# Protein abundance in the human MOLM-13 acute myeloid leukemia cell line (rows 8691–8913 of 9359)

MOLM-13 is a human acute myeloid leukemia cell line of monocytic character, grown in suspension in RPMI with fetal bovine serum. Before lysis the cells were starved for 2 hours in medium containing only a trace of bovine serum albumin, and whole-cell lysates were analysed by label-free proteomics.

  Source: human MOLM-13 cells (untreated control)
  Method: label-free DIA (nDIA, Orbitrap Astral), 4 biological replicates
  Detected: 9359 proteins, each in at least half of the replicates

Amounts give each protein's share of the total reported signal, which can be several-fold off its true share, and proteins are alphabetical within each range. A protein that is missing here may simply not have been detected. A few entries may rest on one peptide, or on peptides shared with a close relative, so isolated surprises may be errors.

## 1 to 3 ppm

| Gene | Description |
| --- | --- |
| ABCA7 | Phospholipid-transporting ATPase ABCA7 |
| ABHD14A | Protein ABHD14A |
| ACOT4 | Peroxisomal succinyl-coenzyme A thioesterase |
| AFF2 | AF4/FMR2 family member 2 |
| ALG14 | UDP-N-acetylglucosamine transferase subunit ALG14 |
| ALPK1 | Alpha-protein kinase 1 |
| ARHGAP44 | Rho GTPase-activating protein 44 |
| ARHGEF11 | Rho guanine nucleotide exchange factor 11 |
| ARL16 | ADP-ribosylation factor-like protein 16 |
| ASB7 | Ankyrin repeat and SOCS box protein 7 |
| ATG14 | Beclin 1-associated autophagy-related key regulator |
| ATXN1L | Ataxin-1-like |
| ATXN7L1 | Ataxin-7-like protein 1 |
| BCLAF3 | BCLAF1 and THRAP3 family member 3 |
| BEGAIN | Brain-enriched guanylate kinase-associated protein |
| BICRAL | BRD4-interacting chromatin-remodeling complex-associated protein-like |
| BTN2A2 | Butyrophilin subfamily 2 member A2 |
| C16orf74 | Uncharacterized protein C16orf74 |
| C22orf39 | Synaptic plasticity regulator PANTS |
| C3orf80 | Uncharacterized membrane protein C3orf80 |
| CABLES2 | CDK5 and ABL1 enzyme substrate 2 |
| CACNG5 | Voltage-dependent calcium channel gamma-5 subunit |
| CASKIN2 | Caskin-2 |
| CCDC138 | Coiled-coil domain-containing protein 138 |
| CDC14A | Dual specificity protein phosphatase CDC14A |
| CEP89 | Centrosomal protein of 89 kDa |
| CFHR1 | Complement factor H-related protein 1 |
| CHST4 | Carbohydrate sulfotransferase 4 |
| CHSY3 | Chondroitin sulfate synthase 3 |
| CITED2 | Cbp/p300-interacting transactivator 2 |
| CLIC3 | Chloride intracellular channel protein 3 |
| COA5 | Cytochrome c oxidase assembly factor 5 |
| COL8A2 | Collagen alpha-2(VIII) chain |
| COP1 | E3 ubiquitin-protein ligase COP1 |
| COQ2 | 4-hydroxybenzoate polyprenyltransferase, mitochondrial |
| COX10 | Protoheme IX farnesyltransferase, mitochondrial |
| CT45A6/CT45A5/CT45A7/… | Cancer/testis antigen family 45 member A6 |
| CYTH3 | Cytohesin-3 |
| DCBLD1 | Discoidin, CUB and LCCL domain-containing protein 1 |
| DENND5A | DENN domain-containing protein 5A |
| DEPDC1B | DEP domain-containing protein 1B |
| DESI2 | Deubiquitinase DESI2 |
| DGCR6L | Protein DGCR6L |
| DNAH11 | Dynein axonemal heavy chain 11 |
| DNAH9 | Dynein axonemal heavy chain 9 |
| DSTYK | Dual serine/threonine and tyrosine protein kinase |
| DUSP7 | Dual specificity protein phosphatase 7 |
| EIF2AK1 | Eukaryotic translation initiation factor 2-alpha kinase 1 |
| ELK1 | ETS domain-containing protein Elk-1 |
| ELOVL6 | Very long chain fatty acid elongase 6 |
| ENKD1 | Enkurin domain-containing protein 1 |
| EOLA1 | Protein EOLA1 |
| EPHA1 | Ephrin type-A receptor 1 |
| ERMARD | Endoplasmic reticulum membrane-associated RNA degradation protein |
| ETV3 | ETS translocation variant 3 |
| EVI5L | EVI5-like protein |
| FAAP20 | Fanconi anemia core complex-associated protein 20 |
| FADS3 | Fatty acid desaturase 3 |
| FAHD2B | Oxaloacetate tautomerase FAHD2B, mitochondrial |
| FAM124A | Protein FAM124A |
| FAM185A | Protein FAM185A |
| FAM222B | Protein FAM222B |
| FASTK | Fas-activated serine/threonine kinase |
| FBXO41 | F-box only protein 41 |
| FGR | Tyrosine-protein kinase Fgr |
| GNA14 | Guanine nucleotide-binding protein subunit alpha-14 |
| GPANK1 | G patch domain and ankyrin repeat-containing protein 1 |
| GPR84 | G-protein coupled receptor 84 |
| GRK4 | G protein-coupled receptor kinase 4 |
| HAGHL | Hydroxyacylglutathione hydrolase-like protein |
| HAO2 | 2-Hydroxyacid oxidase 2 |
| HMCN2 | Hemicentin-2 |
| HOXC8 | Homeobox protein Hox-C8 |
| HPS4 | BLOC-3 complex member HPS4 |
| HRC | Sarcoplasmic reticulum histidine-rich calcium-binding protein |
| IDNK | Probable gluconokinase |
| IFT70A | Intraflagellar transport protein 70A |
| IFT81 | Intraflagellar transport protein 81 homolog |
| IQSEC2 | IQ motif and SEC7 domain-containing protein 2 |
| IRF7 | Interferon regulatory factor 7 |
| IRF9 | Interferon regulatory factor 9 |
| ITGB3 | Integrin beta-3 |
| KATNBL1 | KATNB1-like protein 1 |
| KLHL15 | Kelch-like protein 15 |
| KLHL20 | Kelch-like protein 20 |
| KRT36 | Keratin, type I cuticular Ha6 |
| KRT9 | Keratin, type I cytoskeletal 9 |
| LATS2 | Serine/threonine-protein kinase LATS2 |
| LEPROT | Leptin receptor gene-related protein |
| LILRA2 | Leukocyte immunoglobulin-like receptor subfamily A member 2 |
| LIN37 | Protein lin-37 homolog |
| LIPT1 | Lipoyl amidotransferase LIPT1, mitochondrial |
| LPO | Lactoperoxidase |
| LRIG2 | Leucine-rich repeats and immunoglobulin-like domains protein 2 |
| LRP5 | Low-density lipoprotein receptor-related protein 5 |
| LYSMD3 | LysM and putative peptidoglycan-binding domain-containing protein 3 |
| MAN1A1 | Mannosyl-oligosaccharide 1,2-alpha-mannosidase IA |
| METTL6 | tRNA N(3)-cytidine methyltransferase METTL6 |
| MEX3A | RNA-binding protein MEX3A |
| MOSPD3 | Motile sperm domain-containing protein 3 |
| MPP7 | MAGUK p55 subfamily member 7 |
| MSH5 | MutS protein homolog 5 |
| MTURN | Maturin |
| MUTYH | Adenine DNA glycosylase |
| N4BP2L2 | NEDD4-binding protein 2-like 2 |
| NAALADL1 | Aminopeptidase NAALADL1 |
| NEMP2 | Nuclear envelope integral membrane protein 2 |
| NETO2 | Neuropilin and tolloid-like protein 2 |
| NFAM1 | NFAT activation molecule 1 |
| NFAT5 | Nuclear factor of activated T-cells 5 |
| NFKBIL1 | NF-kappa-B inhibitor-like protein 1 |
| NLRC5 | Protein NLRC5 |
| NPHP4 | Nephrocystin-4 |
| NYAP2 | Neuronal tyrosine-phosphorylated phosphoinositide-3-kinase adapter 2 |
| ODC1 | Ornithine decarboxylase |
| PALB2 | Partner and localizer of BRCA2 |
| PAQR4 | Progestin and adipoQ receptor family member 4 |
| PDE7A | High affinity 3',5'-cyclic-AMP phosphodiesterase 7A |
| PDK2 | [Pyruvate dehydrogenase (acetyl-transferring)] kinase isozyme 2, mitochondrial |
| PEX10 | Peroxisome biogenesis factor 10 |
| PGBD3 | PiggyBac transposable element-derived protein 3 |
| PHF13 | PHD finger protein 13 |
| PHLDA3 | Pleckstrin homology-like domain family A member 3 |
| PIDD1 | p53-induced death domain-containing protein 1 |
| PIGH | Phosphatidylinositol N-acetylglucosaminyltransferase subunit H |
| PIK3R6 | Phosphoinositide 3-kinase regulatory subunit 6 |
| PLAGL2 | Zinc finger protein PLAGL2 |
| PLTP | Phospholipid transfer protein |
| PMS2CL | Protein PMS2CL |
| PNMA3 | Paraneoplastic antigen Ma3 |
| PPP4R4 | Serine/threonine-protein phosphatase 4 regulatory subunit 4 |
| PRKCE | Protein kinase C epsilon type |
| PRMT2 | Protein arginine N-methyltransferase 2 |
| RASA4 | Ras GTPase-activating protein 4 |
| RC3H2 | Roquin-2 |
| RCBTB1 | RCC1 and BTB domain-containing protein 1 |
| RELL1 | RELT-like protein 1 |
| REXO5 | RNA exonuclease 5 |
| RFXANK | DNA-binding protein RFXANK |
| RNF121 | E3 ubiquitin ligase RNF121 |
| RNF130 | E3 ubiquitin-protein ligase RNF130 |
| RNF4 | E3 ubiquitin-protein ligase RNF4 |
| RNF8 | E3 ubiquitin-protein ligase RNF8 |
| RTL10 | Protein Bop |
| RUBCNL | Protein associated with UVRAG as autophagy enhancer |
| RUFY3 | Protein RUFY3 |
| SDHAF1 | Succinate dehydrogenase assembly factor 1, mitochondrial |
| SENP2 | Sentrin-specific protease 2 |
| SEZ6L2 | Seizure 6-like protein 2 |
| SGSM3 | Small G protein signaling modulator 3 |
| SH2B2 | SH2B adapter protein 2 |
| SHANK1 | SH3 and multiple ankyrin repeat domains protein 1 |
| SLC39A1 | Zinc transporter ZIP1 |
| SLC4A11 | Solute carrier family 4 member 11 |
| SLFN5 | Schlafen family member 5 |
| SLX4IP | Protein SLX4IP |
| SMIM10L1 | Small integral membrane protein 10-like protein 1 |
| SMURF2 | E3 ubiquitin-protein ligase SMURF2 |
| SPA17 | Sperm surface protein Sp17 |
| SPATA13 | Spermatogenesis-associated protein 13 |
| SPPL3 | Signal peptide peptidase-like 3 |
| SPRTN | DNA-dependent metalloprotease SPRTN |
| SULT1A1 | Sulfotransferase 1A1 |
| TAGAP | T-cell activation Rho GTPase-activating protein |
| TDRKH | Tudor and KH domain-containing protein |
| TENT4A | Terminal nucleotidyltransferase 4A |
| TESPA1 | Protein TESPA1 |
| TGFBR2 | TGF-beta receptor type-2 |
| TIGD5 | Tigger transposable element-derived protein 5 |
| TMBIM4 | Protein lifeguard 4 |
| TMEM45A | Transmembrane protein 45A |
| TMTC4 | Protein O-mannosyl-transferase TMTC4 |
| TNFRSF1A | Tumor necrosis factor receptor superfamily member 1A |
| TNFSF14 | Tumor necrosis factor ligand superfamily member 14 |
| TNKS2 | Poly [ADP-ribose] polymerase tankyrase-2 |
| TRIB3 | Tribbles homolog 3 |
| TRIM35 | E3 ubiquitin-protein ligase TRIM35 |
| TRIM8 | E3 ubiquitin-protein ligase TRIM8 |
| TRMT2B | tRNA (uracil-5-)-methyltransferase homolog B |
| TSC22D2 | TSC22 domain family protein 2 |
| TSPAN4 | Tetraspanin-4 |
| TSPOAP1 | Peripheral-type benzodiazepine receptor-associated protein 1 |
| TTC3 | E3 ubiquitin-protein ligase TTC3 |
| TTLL4 | Tubulin monoglutamylase TTLL4 |
| ULBP3 | UL16-binding protein 3 |
| USP12 | Ubiquitin carboxyl-terminal hydrolase 12 |
| USP31 | Ubiquitin carboxyl-terminal hydrolase 31 |
| WDR90 | WD repeat-containing protein 90 |
| XBP1 | X-box-binding protein 1 |
| YIPF2 | Protein YIPF2 |
| ZBED5 | Zinc finger BED domain-containing protein 5 |
| ZDHHC21 | Palmitoyltransferase ZDHHC21 |
| ZFP36 | mRNA decay activator protein ZFP36 |
| ZKSCAN3 | Zinc finger protein with KRAB and SCAN domains 3 |
| ZMYM5 | Zinc finger MYM-type protein 5 |
| ZNF142 | Zinc finger protein 142 |
| ZNF195 | Zinc finger protein 195 |
| ZNF250 | Zinc finger protein 250 |
| ZNF268 | Zinc finger protein 268 |
| ZNF274 | Neurotrophin receptor-interacting factor homolog |
| ZNF296 | Zinc finger protein 296 |
| ZNF34 | Zinc finger protein 34 |
| ZNF341 | Zinc finger protein 341 |
| ZNF417 | Zinc finger protein 417 |
| ZNF436 | Zinc finger protein 436 |
| ZNF443 | Zinc finger protein 443 |
| ZNF507 | Zinc finger protein 507 |
| ZNF555 | Zinc finger protein 555 |
| ZNF587B | Zinc finger protein 587B |
| ZNF616 | Zinc finger protein 616 |
| ZNF618 | Zinc finger protein 618 |
| ZNF639 | Zinc finger protein 639 |
| ZNF692 | Zinc finger protein 692 |
| ZNF7 | Zinc finger protein 7 |
| ZNF732 | Zinc finger protein 732 |
| ZNF773 | Zinc finger protein 773 |
| ZNF792 | Zinc finger protein 792 |
| ZNF804B | Zinc finger protein 804B |
| ZNF823 | Zinc finger protein 823 |
| ZNF845 | Zinc finger protein 845 |
| ZSCAN29 | Zinc finger and SCAN domain-containing protein 29 |
| ZUP1 | Zinc finger-containing ubiquitin peptidase 1 |
| ZXDC | Zinc finger protein ZXDC |